RAB22A, member RAS onco family (RAB22A) in Equus caballus

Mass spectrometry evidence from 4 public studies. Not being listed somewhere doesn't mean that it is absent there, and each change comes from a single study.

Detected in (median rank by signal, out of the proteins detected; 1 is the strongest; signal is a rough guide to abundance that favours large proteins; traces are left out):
  common digital extensor tendon [rank 590 of 3800 (1 study)]
  superficial digital flexor tendon [rank 660 of 4600 (1 study)]
  deep digital flexor tendon [rank 750 of 3900 (1 study)]
  articular cartilage [rank 1100 of 3000 (1 study)]
  right ventricle [rank 2300 of 4600 (1 study)]
  left atrium [rank 2200 of 3800 (2 studies, 2100 to 2400)]
  right atrium [rank 2300 of 3900 (2 studies, 2000 to 2700)]
  left ventricle [rank 2400 of 3600 (2 studies, 1800 to 3000)]